**drg1 (Developmentally-regulated GTP-binding protein 1) in Danio rerio**

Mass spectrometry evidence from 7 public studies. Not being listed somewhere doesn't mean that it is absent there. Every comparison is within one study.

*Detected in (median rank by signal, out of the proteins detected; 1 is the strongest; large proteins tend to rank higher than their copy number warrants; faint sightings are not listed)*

embryo — no. 320 of 3800 (1 study)
PAC2 cells — no. 940 of 6400 (1 study)
liver — no. 1500 of 5200 (1 study)
endothelial cells — no. 1100 of 2000 (1 study)
gastrointestinal tract — no. 1000 of 1700 (1 study)
larval trunk — no. 2300 of 5700 (1 study)
atrium — no. 2600 of 5300 (1 study)
ventricle — no. 2700 of 5000 (1 study)

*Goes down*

day 28 (late stationary phase) vs day 4 (early exponential phase), in zebrafish PAC2 embryonic cell line cultured cells: 2× (n=3)